ST14, Suppressor of tumorigenicity 14 protein homolog in Sus scrofa

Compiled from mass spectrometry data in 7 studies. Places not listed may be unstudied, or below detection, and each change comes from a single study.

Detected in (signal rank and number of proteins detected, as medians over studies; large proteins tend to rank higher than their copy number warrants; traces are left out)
  stomach fundus | rank 770 of 2400 (1 study)
  pituitary gland | rank 1900 of 6400 (1 study)
  pancreas | rank 2500 of 6500 (2 studies, 2000 to 3000)
  jejunum | rank 1900 of 3500 (1 study)
  distal colon | rank 2000 of 3200 (1 study)
  cecum | rank 2200 of 3500 (1 study)
  pancreatic ductal organoids | rank 3400 of 8300 (1 study)
  endometrium | rank 2900 of 5100 (1 study)
  anterior pituitary cells | rank 3500 of 6400 (1 study)